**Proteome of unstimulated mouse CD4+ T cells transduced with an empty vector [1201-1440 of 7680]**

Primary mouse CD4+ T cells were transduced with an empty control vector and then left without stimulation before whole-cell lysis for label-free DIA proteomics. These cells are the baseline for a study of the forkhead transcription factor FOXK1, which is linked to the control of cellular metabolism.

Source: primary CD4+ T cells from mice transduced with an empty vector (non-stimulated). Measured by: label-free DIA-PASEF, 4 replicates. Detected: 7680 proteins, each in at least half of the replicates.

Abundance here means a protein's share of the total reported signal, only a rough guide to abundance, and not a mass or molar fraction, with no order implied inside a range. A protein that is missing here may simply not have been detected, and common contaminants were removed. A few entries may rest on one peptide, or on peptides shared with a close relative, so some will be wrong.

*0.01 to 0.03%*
• Abcf2 – ATP-binding cassette sub-family F member 2
• Acads – Short-chain specific acyl-CoA dehydrogenase, mitochondrial
• Acly – ATP-citrate synthase
• Acsl4 – Long-chain-fatty-acid--CoA ligase 4
• Add3 – Gamma-adducin
• Adgre5 – Adhesion G protein-coupled receptor E5
• Adprh – ADP-ribosylhydrolase ARH1
• Aifm1 – Apoptosis-inducing factor 1, mitochondrial
• Aimp1 – Aminoacyl tRNA synthase complex-interacting multifunctional protein 1
• Akap8 – A-kinase anchor protein 8
• Ap2a1 – AP-2 complex subunit alpha-1
• Ap2m1 – AP-2 complex subunit mu
• Ap2s1 – AP-2 complex subunit sigma
• Apool – MICOS complex subunit Mic27
• Arf4 – ADP-ribosylation factor 4
• Arpc5l – Actin-related protein 2/3 complex subunit 5-like protein
• Asns – Asparagine synthetase [glutamine-hydrolyzing]
• Atl3 – Atlastin-3
• Atox1 – Copper transport protein ATOX1
• Atp5mf – ATP synthase F(0) complex subunit f, mitochondrial
• Atp6v1a – V-type proton ATPase catalytic subunit A
• Atp6v1b2 – V-type proton ATPase subunit B, brain isoform
• Atp6v1g1 – V-type proton ATPase subunit G 1
• Atxn2l – Ataxin-2-like protein
• Banp – Protein BANP
• Bicd2 – Protein bicaudal D homolog 2
• Cars1 – Cysteine--tRNA ligase, cytoplasmic
• Casp8 – Caspase-8
• Ccar2 – Cell cycle and apoptosis regulator protein 2
• Cd27 – CD27 antigen
• Cdc5l – Cell division cycle 5-like protein
• Cdk11b – Cyclin-dependent kinase 11B
• Cherp – Calcium homeostasis endoplasmic reticulum protein
• Chmp1b1 – Charged multivesicular body protein 1B1
• Chmp1b2 – Charged multivesicular body protein 1B2
• Chtop – Chromatin target of PRMT1 protein
• Clint1 – Clathrin interactor 1
• Clns1a – Methylosome subunit pICln
• Cnot1 – CCR4-NOT transcription complex subunit 1
• Copg2 – Coatomer subunit gamma-2
• Cops4 – COP9 signalosome complex subunit 4
• Cpne1 – Copine-1
• Crocc – Rootletin
• Csde1 – Cold shock domain-containing protein E1
• Csnk1a1 – Casein kinase I isoform alpha
• Ctbp1 – C-terminal-binding protein 1
• Ctcf – Transcriptional repressor CTCF
• Cwc15 – Spliceosome-associated protein CWC15 homolog
• Cyb5r3 – NADH-cytochrome b5 reductase 3
• Cybc1 – Cytochrome b-245 chaperone 1
• Dad1 – Dolichyl-diphosphooligosaccharide--protein glycosyltransferase subunit DAD1
• Dapl1 – Death-associated protein-like 1
• Ddx18 – ATP-dependent RNA helicase DDX18
• Ddx23 – RNA helicase
• Ddx46 – Probable ATP-dependent RNA helicase DDX46
• Ddx52 – Probable ATP-dependent RNA helicase DDX52
• Decr1 – 2,4-dienoyl-CoA reductase [(3E)-enoyl-CoA-producing], mitochondrial
• Dlat – Dihydrolipoyllysine-residue acetyltransferase component of pyruvate dehydrogenase complex, mitochondrial
• Dnajc7 – DnaJ homolog subfamily C member 7
• Dnm1l – Dynamin-1-like protein
• Dock8 – Dedicator of cytokinesis protein 8
• Dtymk – Thymidylate kinase
• Eif5 – Eukaryotic translation initiation factor 5
• Emd – Emerin
• Erp29 – Endoplasmic reticulum resident protein 29
• Exosc6 – Exosome complex component MTR3
• Fip1l1 – Pre-mRNA 3'-end-processing factor FIP1
• Fis1 – Mitochondrial fission 1 protein
• Fkbp2 – Peptidyl-prolyl cis-trans isomerase FKBP2
• Fxr1 – RNA-binding protein FXR1
• Gimap9 – GTPase IMAP family member 9
• Glo1 – Lactoylglutathione lyase
• Gnas – Guanine nucleotide-binding protein G(s) subunit alpha isoforms XLas
• Gpx4 – Phospholipid hydroperoxide glutathione peroxidase GPX4
• Grk2 – Beta-adrenergic receptor kinase 1
• H2bc26 – Histone H2B type 3-B
• Hdgfl2 – Hepatoma-derived growth factor-related protein 2
• Hdlbp – Vigilin
• Heatr1 – HEAT repeat-containing protein 1
• Hexb – Beta-hexosaminidase subunit beta
• Hmgn5 – High mobility group nucleosome-binding domain-containing protein 5
• Hnrnph2 – Heterogeneous nuclear ribonucleoprotein H2
• Hpf1 – Histone PARylation factor 1
• Hsd17b4 – Peroxisomal multifunctional enzyme type 2
• Hspa1l – Heat shock 70 kDa protein 1-like
• Ilf2 – Interleukin enhancer-binding factor 2
• Ipo7 – Importin-7
• Irgm1 – Immunity-related GTPase family M protein 1
• Itpa – Inosine triphosphate pyrophosphatase
• Kiaa2013 – Uncharacterized protein KIAA2013
• Kras – GTPase KRas
• Lamp1 – Lysosome-associated membrane glycoprotein 1
• Lancl1 – Glutathione S-transferase LANCL1
• Lman1 – Protein ERGIC-53
• Lsm2 – U6 snRNA-associated Sm-like protein LSm2
• Lsm4 – U6 snRNA-associated Sm-like protein LSm4
• Luc7l3 – Luc7-like protein 3
• Lyar – Cell growth-regulating nucleolar protein
• M6pr – Cation-dependent mannose-6-phosphate receptor
• Manf – Mesencephalic astrocyte-derived neurotrophic factor
• Map2k1 – Dual specificity mitogen-activated protein kinase kinase 1
• Map4 – Microtubule-associated protein 4
• Mfap1a/Mfap1b – Microfibrillar-associated protein 1A
• Mogs – Mannosyl-oligosaccharide glucosidase
• Mtarc2 – Mitochondrial amidoxime reducing component 2
• Mtch2 – Mitochondrial carrier homolog 2
• Mtdh – Protein LYRIC
• Mtpn – Myotrophin
• Napa – Alpha-soluble NSF attachment protein
• Ncbp1 – Nuclear cap-binding protein subunit 1
• Ndrg1 – Protein NDRG1
• Ndufb11 – NADH dehydrogenase [ubiquinone] 1 beta subcomplex subunit 11, mitochondrial
• Ndufs5 – NADH dehydrogenase [ubiquinone] iron-sulfur protein 5
• Ndufv1 – NADH dehydrogenase [ubiquinone] flavoprotein 1, mitochondrial
• Niban1 – Protein Niban 1
• Nifk – MKI67 FHA domain-interacting nucleolar phosphoprotein
• Nipsnap1 – Protein NipSnap homolog 1
• Nmt1 – Glycylpeptide N-tetradecanoyltransferase 1
• Nop16 – Nucleolar protein 16
• Npepps – Puromycin-sensitive aminopeptidase
• Nt5c3b – 7-methylguanosine phosphate-specific 5'-nucleotidase
• Nub1 – NEDD8 ultimate buster 1
• Nup205 – Nucleoporin 205
• Nup35 – Nucleoporin NUP35
• Nup50 – Nuclear pore complex protein Nup50
• Nup98 – Nuclear pore complex protein Nup98-Nup96
• Nxf1 – Nuclear RNA export factor 1
• Oas3 – 2'-5'-oligoadenylate synthase 3
• Pacs1 – Phosphofurin acidic cluster sorting protein 1
• Pak1ip1 – p21-activated protein kinase-interacting protein 1
• Pdcd11 – Protein RRP5 homolog
• Pds5a – Sister chromatid cohesion protein PDS5 homolog A
• Pgrmc2 – Membrane-associated progesterone receptor component 2
• Phpt1 – 14 kDa phosphohistidine phosphatase
• Pin4 – Peptidyl-prolyl cis-trans isomerase NIMA-interacting 4
• Pitpna – Phosphatidylinositol transfer protein alpha isoform
• Plec – Plectin
• Pnp – Purine nucleoside phosphorylase
• Pola1 – DNA polymerase alpha catalytic subunit
• Pold1 – DNA polymerase delta catalytic subunit
• Poldip3 – Polymerase delta-interacting protein 3
• Polr2a – DNA-directed RNA polymerase II subunit RPB1
• Polr2b – DNA-directed RNA polymerase II subunit RPB2
• Polr2c – DNA-directed RNA polymerase II subunit RPB3
• Polr2h – DNA-directed RNA polymerases I, II, and III subunit RPABC3
• Ppil1 – Peptidyl-prolyl cis-trans isomerase-like 1
• Ppp1r7 – Protein phosphatase 1 regulatory subunit 7
• Ppp4c – Serine/threonine-protein phosphatase 4 catalytic subunit
• Ppp6c – Serine/threonine-protein phosphatase 6 catalytic subunit
• Prkacb – cAMP-dependent protein kinase catalytic subunit beta
• Prkca – Protein kinase C
• Prpf31 – U4/U6 small nuclear ribonucleoprotein Prp31
• Prpf38a – Pre-mRNA-splicing factor 38A
• Prpf40a – Pre-mRNA-processing factor 40 homolog A
• Prpf6 – Pre-mRNA-processing factor 6
• Prps2 – Ribose-phosphate pyrophosphokinase 2
• Psmd5 – 26S proteasome non-ATPase regulatory subunit 5
• Ptpn1 – Tyrosine-protein phosphatase non-receptor type 1
• Qars1 – Glutamine--tRNA ligase
• QNG1 – Queuosine 5'-phosphate N-glycosylase/hydrolase
• Rab1a – Ras-related protein Rab-1A
• Rab21 – Ras-related protein Rab-21
• Rab27a – Ras-related protein Rab-27A
• Ranbp2 – E3 SUMO-protein ligase RanBP2
• Rap2c – Ras-related protein Rap-2c
• Rcsd1 – CapZ-interacting protein
• Rfc3 – Replication factor C subunit 3
• Rgs10 – Regulator of G-protein signaling 10
• Rnpep – Aminopeptidase B
• Rpf2 – Ribosome production factor 2 homolog
• Rprd1b – Regulation of nuclear pre-mRNA domain-containing protein 1B
• Rrm2 – Ribonucleoside-diphosphate reductase subunit M2
• Rrp9 – U3 small nucleolar RNA-interacting protein 2
• Rsu1 – Ras suppressor protein 1
• Rtn4 – Reticulon-4
• Samm50 – Sorting and assembly machinery component 50 homolog
• Scamp3 – Secretory carrier-associated membrane protein 3
• Sdhd – Succinate dehydrogenase [ubiquinone] cytochrome b small subunit, mitochondrial
• Sec23b – Protein transport protein Sec23B
• Sec24c – Sec24 related gene family, member C (S. cerevisiae)
• Septin2 – Septin-2
• Serpinb6b – NK13
• Sgta – Small glutamine-rich tetratricopeptide repeat-containing protein alpha
• Skap1 – Src kinase-associated phosphoprotein 1
• Slc2a1 – Solute carrier family 2, facilitated glucose transporter member 1
• Slc2a3 – Solute carrier family 2, facilitated glucose transporter member 3
• Slc35a4 – Solute carrier family 35, member A4
• Smarca4 – SWI/SNF-related matrix-associated actin-dependent regulator of chromatin subfamily A member 4
• Smarcd2 – SWI/SNF-related matrix-associated actin-dependent regulator of chromatin subfamily D member 2
• Smarce1 – SWI/SNF-related matrix-associated actin-dependent regulator of chromatin subfamily E member 1
• Smu1 – WD40 repeat-containing protein SMU1
• Snrpe – Small nuclear ribonucleoprotein E
• Snx12 – Sorting nexin 12
• Snx5 – Sorting nexin-5
• Spcs1 – Signal peptidase complex subunit 1
• Srp19 – Signal recognition particle 19 kDa protein
• Srp68 – Signal recognition particle subunit SRP68
• Srp72 – Signal recognition particle subunit SRP72
• Srp9 – Signal recognition particle 9 kDa protein
• Srsf9 – Serine/arginine-rich splicing factor 9
• Ssr2 – Translocon-associated protein subunit beta
• Stat3 – Signal transducer and activator of transcription 3
• Stat4 – Signal transducer and activator of transcription
• Stk10 – Serine/threonine-protein kinase 10
• Stk17b – Serine/threonine-protein kinase 17B
• Stt3b – Dolichyl-diphosphooligosaccharide--protein glycosyltransferase subunit STT3B
• Sucla2 – Succinate--CoA ligase [ADP-forming] subunit beta, mitochondrial
• Suclg2 – Succinate--CoA ligase [GDP-forming] subunit beta, mitochondrial
• Sumo3 – Small ubiquitin-related modifier 3
• Supt5h – Transcription elongation factor SPT5
• Surf4 – Surfeit locus protein 4
• Tbca – Tubulin-specific chaperone A
• Tbcb – Tubulin-folding cofactor B
• Tbl1xr1 – F-box-like/WD repeat-containing protein TBL1XR1
• Tes – Testin
• Thop1 – Thimet oligopeptidase
• Timm44 – Mitochondrial import inner membrane translocase subunit TIM44
• Tmem254 – Transmembrane protein 254
• Tnfrsf18 – Tumor necrosis factor receptor superfamily member 18
• Tor1aip1 – Torsin-1A-interacting protein 1
• Trrap – Transformation/transcription domain-associated protein
• Tsnax – Translin-associated protein X
• Ttll12 – Tubulin--tyrosine ligase-like protein 12
• Tut7 – Terminal uridylyltransferase 7
• Txnrd1 – Thioredoxin reductase 1, cytoplasmic
• Ubxn7 – UBX domain-containing protein 7
• Uhrf1 – E3 ubiquitin-protein ligase UHRF1
• Upf1 – Regulator of nonsense transcripts 1
• Vps25 – Vacuolar protein-sorting-associated protein 25
• Washc4 – WASH complex subunit 4
• Wdr12 – Ribosome biogenesis protein WDR12
• Wdr43 – WD repeat-containing protein 43
• Wdr5 – WD repeat-containing protein 5
• Wdr82 – WD repeat-containing protein 82
• Xpo7 – Exportin-7
• Yy1 – Transcriptional repressor protein YY1
• Zbtb8os – Protein archease
• Zc3hav1 – Zinc finger CCCH type, antiviral 1
• Zmpste24 – CAAX prenyl protease 1 homolog
• Zranb2 – Zinc finger Ran-binding domain-containing protein 2